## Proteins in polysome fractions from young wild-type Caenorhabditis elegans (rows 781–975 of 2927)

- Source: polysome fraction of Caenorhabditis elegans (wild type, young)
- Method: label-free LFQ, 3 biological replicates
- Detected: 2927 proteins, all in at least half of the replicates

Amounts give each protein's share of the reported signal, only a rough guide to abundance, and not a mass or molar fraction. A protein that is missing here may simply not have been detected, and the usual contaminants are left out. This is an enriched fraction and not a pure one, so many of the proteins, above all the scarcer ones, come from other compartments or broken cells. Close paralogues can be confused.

| rank | gene | protein name | abundance (ppm) |
| --- | --- | --- | --- |
| 781 | col-8 | Cuticle collagen 8 | 110 |
| 782 | gfat-2 | glutamine--fructose-6-phosphate transaminase (isomerizing) | 110 |
| 783 | C18B2.3 | Uncharacterized protein | 110 |
| 784 | ima-3 | Importin subunit alpha-3 | 110 |
| 785 | hmt-1 | Heavy metal tolerance factor 1 | 110 |
| 786 | dhs-9 | Dehydrogenase/reductase SDR family member 1 | 110 |
| 787 | haf-4 | ABC-type antigen peptide transporter | 110 |
| 788 | cpz-1 | Cathepsin Z-1 | 110 |
| 789 | cdr-4 | CaDmium Responsive | 110 |
| 790 | CELE_ZK1055.7 | Protein F37C4.5 | 110 |
| 791 | pdhb-1 | Pyruvate dehydrogenase E1 component subunit beta, mitochondrial | 110 |
| 792 | cox-7c | Cytochrome c oxidase polypeptide VIIc | 110 |
| 793 | mrpl-37 | Large ribosomal subunit protein mL37 | 110 |
| 794 | alx-1 | Apoptosis-linked gene 2-interacting protein X 1 | 110 |
| 795 | cpt-1 | carnitine O-palmitoyltransferase | 100 |
| 796 | fkb-6 | peptidylprolyl isomerase | 100 |
| 797 | rbm-3.2 | RRM domain-containing protein | 100 |
| 798 | erp-44.2 | Endoplasmic reticulum resident protein 44.2 | 100 |
| 799 | vha-2 | V-type proton ATPase 16 kDa proteolipid subunit c 3 | 100 |
| 800 | mrpl-15 | Large ribosomal subunit protein uL15m | 100 |
| 801 | adah-1 | adenosine deaminase | 100 |
| 802 | spcs-3 | Signal peptidase complex subunit 3 | 100 |
| 803 | skr-1 | Skp1-related protein | 100 |
| 804 | sec-22 | Vesicle-trafficking protein SEC22b | 100 |
| 805 | fars-1 | phenylalanine--tRNA ligase | 100 |
| 806 | CELE_Y16B4A.2 | Carboxypeptidase | 100 |
| 807 | ama-1 | DNA-directed RNA polymerase II subunit RPB1 | 100 |
| 808 | ecps-1 | Proteasome component Ecm29 N-terminal domain-containing protein | 100 |
| 809 | rab-8 | Rab8 | 100 |
| 810 | F23B12.7 | Uncharacterized protein F23B12.7 | 100 |
| 811 | toe-1 | HEAT repeat-containing protein 1 homolog | 100 |
| 812 | anp-1 | Aminopeptidase | 100 |
| 813 | snb-1 | Synaptobrevin-1 | 100 |
| 814 | C32F10.8 | alanine transaminase | 100 |
| 815 | mrps-18C | Large ribosomal subunit protein uL3m | 100 |
| 816 | tbb-1 | Tubulin beta chain | 100 |
| 817 | dhs-24 | Retinol dehydrogenase 13 | 100 |
| 818 | cpg-1 | Chondroitin proteoglycan 1 | 100 |
| 819 | copg-1 | Probable coatomer subunit gamma | 99 |
| 820 | pud-4 | Up-regulated in Daf-2 domain-containing protein | 99 |
| 821 | C53D5.5 | Gamma-glutamyltranspeptidase 1 | 99 |
| 822 | CELE_F46C5.9 | WD_REPEATS_REGION domain-containing protein | 99 |
| 823 | bcat-1 | Branched-chain-amino-acid aminotransferase, cytosolic | 98 |
| 824 | CELE_Y11D7A.10 | Transposase | 98 |
| 825 | CELE_F38A5.2 | TraB domain-containing protein | 98 |
| 826 | CELE_ZK6.11 | CUB_2 domain-containing protein | 98 |
| 827 | adr-1 | A-to-I RNA editing regulator adr-1 | 98 |
| 828 | rmd-2 | TPR_REGION domain-containing protein | 97 |
| 829 | yrs-2 | Tyrosine--tRNA ligase | 97 |
| 830 | ppw-1 | Piwi-like protein | 97 |
| 831 | cyn-1 | Peptidyl-prolyl cis-trans isomerase 1 | 97 |
| 832 | hpo-34 | ZM domain-containing protein | 97 |
| 833 | aman-1 | Alpha-mannosidase | 97 |
| 834 | nep-22 | Neprilysin | 97 |
| 835 | mpc-2 | Probable mitochondrial pyruvate carrier 2 | 97 |
| 836 | mboa-6 | Lysophospholipid acyltransferase 5 | 96 |
| 837 | CELE_ZK1307.8 | Glucosidase 2 subunit beta | 96 |
| 838 | atgp-1 | alpha-glucosidase | 96 |
| 839 | CELE_F22B8.7 | MOSC domain-containing protein | 96 |
| 840 | odr-8 | Ufm1-specific protease | 96 |
| 841 | rsp-3 | Probable splicing factor, arginine/serine-rich 3 | 96 |
| 842 | mua-6 | Intermediate filament protein ifa-2 | 96 |
| 843 | zig-11 | Ig-like domain-containing protein | 95 |
| 844 | col-159 | Nematode cuticle collagen N-terminal domain-containing protein | 95 |
| 845 | gsp-2 | Serine/threonine-protein phosphatase PP1-beta | 95 |
| 846 | lpd-6 | Brix domain-containing protein | 95 |
| 847 | C18B2.5 | G domain-containing protein | 95 |
| 848 | CELE_R09F10.8 | DOMON domain-containing protein | 95 |
| 849 | ugt-62 | UDP-glucuronosyltransferase | 94 |
| 850 | C14B9.2 | Probable protein disulfide-isomerase A4 | 94 |
| 851 | bckd-1A | 2-oxoisovalerate dehydrogenase subunit alpha, mitochondrial | 94 |
| 852 | pas-1 | Proteasome subunit alpha type-6 | 94 |
| 853 | Y39B6A.33 | Ribosome biogenesis protein NOP53 | 94 |
| 854 | CELE_T10B5.3 | Small-subunit processome Utp12 domain-containing protein | 93 |
| 855 | CELE_Y57G7A.6 | Domain of unknown function WSN domain-containing protein | 93 |
| 856 | CELE_T14G8.3 | Hypoxia up-regulated protein 1 | 93 |
| 857 | cpt-2 | Calponin-homology (CH) domain-containing protein | 93 |
| 858 | mev-1 | Succinate dehydrogenase cytochrome b560 subunit, mitochondrial | 93 |
| 859 | mrpl-58 | Large ribosomal subunit protein mL62 | 93 |
| 860 | ppm-1.A | Protein phosphatase ppm-1.A | 92 |
| 861 | fln-2 | Calponin-homology (CH) domain-containing protein | 92 |
| 862 | mff-2 | Mitochondrial fission factor | 92 |
| 863 | abts-1 | Anion exchange protein | 91 |
| 864 | emc-1 | ER membrane protein complex subunit 1 | 91 |
| 865 | erp-44.1 | Thioredoxin domain-containing protein | 91 |
| 866 | ile-2 | L-type lectin-like domain-containing protein | 91 |
| 867 | msa-1 | Transmembrane protein | 91 |
| 868 | sfxn-1.5 | Sideroflexin | 91 |
| 869 | eif-3.K | Eukaryotic translation initiation factor 3 subunit K | 91 |
| 870 | iffb-1 | Eukaryotic translation initiation factor 5B | 91 |
| 871 | ldh-1 | L-lactate dehydrogenase | 90 |
| 872 | frm-1 | Moesin/ezrin/radixin homolog 1 | 90 |
| 873 | decr-1.1 | Uncharacterized oxidoreductase F53C11.3 | 90 |
| 874 | rpn-11 | 26S proteasome non-ATPase regulatory subunit 14 | 90 |
| 875 | hrpk-1 | Heterogeneous nuclear ribonucleoprotein K homolog | 90 |
| 876 | gst-7 | Probable glutathione S-transferase 7 | 90 |
| 877 | cas-1 | Adenylyl cyclase-associated protein | 90 |
| 878 | CELE_F20D1.3 | Protein Skeletor | 89 |
| 879 | gldc-1 | Glycine cleavage system P protein | 89 |
| 880 | CELE_F57C2.5 | Strictosidine synthase conserved region domain-containing protein | 89 |
| 881 | CELE_T12G3.4 | Strictosidine synthase conserved region domain-containing protein | 89 |
| 882 | CELE_K09G1.1 | MARVEL domain-containing protein | 89 |
| 883 | CELE_Y69A2AR.19 | Protein-tyrosine-phosphatase | 89 |
| 884 | fce-1 | CAAX prenyl protease 1 homolog | 88 |
| 885 | gsy-1 | Glycogen [starch] synthase | 88 |
| 886 | mcm-4 | DNA replication licensing factor mcm-4 | 88 |
| 887 | CELE_K12C11.1 | Xaa-Pro dipeptidase | 88 |
| 888 | CELE_F33D11.10 | RNA helicase | 88 |
| 889 | rpn-5 | PCI domain-containing protein | 88 |
| 890 | zyg-9 | Zygote defective protein 9 | 88 |
| 891 | isy-1 | Protein isy-1 | 88 |
| 892 | sftb-1 | Splicing factor 3B subunit 1 domain-containing protein | 88 |
| 893 | CELE_K08D12.3 | CCHC-type domain-containing protein | 88 |
| 894 | ZK550.6 | Probable phytanoyl-CoA dioxygenase | 88 |
| 895 | rpn-7 | 26S proteasome non-ATPase regulatory subunit 6 | 88 |
| 896 | prx-14 | Peroxisomal membrane protein PEX14 | 87 |
| 897 | acly-2 | ATP-citrate synthase | 87 |
| 898 | CELE_T04A8.7 | 1,4-alpha-glucan branching enzyme | 87 |
| 899 | mrpl-41 | Large ribosomal subunit protein mL41 | 86 |
| 900 | eif-3.I | Eukaryotic translation initiation factor 3 subunit I | 86 |
| 901 | nduf-2.2 | Complex I-49kD | 86 |
| 902 | tbc-8 | Rab GTPase-activating protein tbc-8 | 86 |
| 903 | eif-3.H | Eukaryotic translation initiation factor 3 subunit H | 85 |
| 904 | rop-1 | RNA-binding protein RO60 | 85 |
| 905 | ifa-4 | Intermediate filament protein ifa-4 | 85 |
| 906 | wdr-12 | Ribosome biogenesis protein WDR12 homolog | 85 |
| 907 | CELE_R05H5.3 | protein-disulfide reductase | 85 |
| 908 | CELE_ZC477.3 | Coiled-coil domain-containing protein 51 | 85 |
| 909 | haf-3 | ABC transmembrane type-1 domain-containing protein | 85 |
| 910 | tfg-1 | Protein tfg-1 | 85 |
| 911 | ivd-1 | Isovaleryl-CoA dehydrogenase, mitochondrial | 84 |
| 912 | spp-10 | Saposin B-type domain-containing protein | 84 |
| 913 | ipgm-1 | 2,3-bisphosphoglycerate-independent phosphoglycerate mutase | 84 |
| 914 | sft-4 | Surfeit locus protein 4 homolog | 84 |
| 915 | skat-1 | Probable amino acid transporter skat-1 | 84 |
| 916 | pcn-1 | Proliferating cell nuclear antigen | 84 |
| 917 | romo-1 | Reactive oxygen species modulator 1 | 84 |
| 918 | pqn-22 | Zasp-like motif domain-containing protein | 84 |
| 919 | ugt-22 | UDP-glucuronosyltransferase | 84 |
| 920 | tin-10 | Mitochondrial import inner membrane translocase subunit Tim10 | 84 |
| 921 | CELE_Y75B8A.7 | U3 small nucleolar ribonucleoprotein protein MPP10 | 83 |
| 922 | prmt-1 | Protein arginine N-methyltransferase 1 | 83 |
| 923 | CELE_F38A1.8 | SRP54-type proteins GTP-binding domain-containing protein | 83 |
| 924 | CELE_T01B7.5 | Sas10 C-terminal domain-containing protein | 82 |
| 925 | vps-4 | vesicle-fusing ATPase | 82 |
| 926 | mbf-1 | HTH cro/C1-type domain-containing protein | 82 |
| 927 | catp-8 | Probable manganese-transporting ATPase catp-8 | 82 |
| 928 | vbh-1 | RNA helicase | 82 |
| 929 | pat-3 | Integrin beta pat-3 | 81 |
| 930 | faah-4 | Monoglyceride lipase faah-4 | 81 |
| 931 | stha-3 | Conserved secreted protein | 81 |
| 932 | dnj-20 | DnaJ homolog dnj-20 | 81 |
| 933 | fzo-1 | Transmembrane GTPase fzo-1 | 80 |
| 934 | sec-62 | Translocation protein SEC62 | 80 |
| 935 | asns-2 | Asparagine synthetase [glutamine-hydrolyzing] | 80 |
| 936 | ctsa-4.2 | Carboxypeptidase | 80 |
| 937 | unc-89 | Muscle M-line assembly protein unc-89 | 80 |
| 938 | maph-1.2 | Microtubule-associated protein futsch | 79 |
| 939 | snr-4 | Probable small nuclear ribonucleoprotein Sm D2 | 79 |
| 940 | alh-6 | Multifunctional fusion protein | 79 |
| 941 | rpn-6.1 | Probable 26S proteasome regulatory subunit rpn-6.1 | 79 |
| 942 | CELE_Y43F8C.7 | ER membrane protein complex subunit 10 | 79 |
| 943 | B0272.3 | Probable 3-hydroxyacyl-CoA dehydrogenase B0272.3 | 79 |
| 944 | CELE_F13H8.2 | Small-subunit processome Utp12 domain-containing protein | 79 |
| 945 | dhs-6 | Hydroxysteroid dehydrogenase-like protein 2 | 79 |
| 946 | cri-3 | Conserved regulator of innate immunity protein 3 | 79 |
| 947 | abcf-3 | ABC transporter domain-containing protein | 78 |
| 948 | ard-1 | 3-hydroxyacyl-CoA dehydrogenase type-2 | 78 |
| 949 | gldi-2 | EGF-like domain-containing protein | 78 |
| 950 | asp-6 | Aspartic protease 6 | 78 |
| 951 | mtss-1 | Single-stranded DNA-binding protein, mitochondrial | 78 |
| 952 | cyn-3 | Peptidyl-prolyl cis-trans isomerase 3 | 78 |
| 953 | C17F3.1 | Lipoprotein | 78 |
| 954 | mrpl-24 | Large ribosomal subunit protein uL24m | 78 |
| 955 | asp-5 | Peptidase A1 domain-containing protein | 77 |
| 956 | CELE_F53F1.2 | NADP-dependent oxidoreductase domain-containing protein | 77 |
| 957 | dhod-1 | Dihydroorotate dehydrogenase (quinone), mitochondrial | 77 |
| 958 | cdc-5l | Cell division cycle 5-like protein | 77 |
| 959 | acs-17 | long-chain-fatty-acid--CoA ligase | 77 |
| 960 | eif-3.E | Eukaryotic translation initiation factor 3 subunit E | 76 |
| 961 | pod-2 | Acetyl-CoA carboxylase | 76 |
| 962 | timm-17B.1 | Probable mitochondrial import inner membrane translocase subunit tim-17B.1 | 76 |
| 963 | pmp-2 | Peroxisomal Membrane Protein related | 76 |
| 964 | lbp-6 | Fatty acid-binding protein homolog 6 | 76 |
| 965 | acbp-1 | Acyl-CoA-binding protein homolog 1 | 76 |
| 966 | eps-8 | SH3 domain-containing protein | 76 |
| 967 | znf-598 | RING-type E3 ubiquitin transferase | 76 |
| 968 | mrpl-30 | 39S ribosomal protein L30, mitochondrial | 76 |
| 969 | nra-2 | Nicalin | 76 |
| 970 | prg-1 | Piwi-like protein | 76 |
| 971 | R144.12 | Uncharacterized protein R144.12 | 76 |
| 972 | col-124 | Nematode cuticle collagen N-terminal domain-containing protein | 75 |
| 973 | pmp-1 | ABC transporter domain-containing protein | 75 |
| 974 | usp-5 | Ubiquitin carboxyl-terminal hydrolase | 75 |
| 975 | goa-1 | Guanine nucleotide-binding protein G(o) subunit alpha | 75 |